# Xenopus tropicalis anp32b (Acidic leucine-rich nuclear phosphoprotein 32 family member B)

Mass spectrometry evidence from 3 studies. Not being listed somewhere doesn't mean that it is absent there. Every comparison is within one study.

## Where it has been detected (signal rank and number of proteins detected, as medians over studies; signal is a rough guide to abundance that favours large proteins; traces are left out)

- stratum corneum [rank 19 of 290 (1 study)]
- embryo [rank 350 of 1900 (1 study)]
- toe tip [rank 1400 of 2300 (1 study)]
- toe tip with claw [rank 1400 of 2100 (1 study)]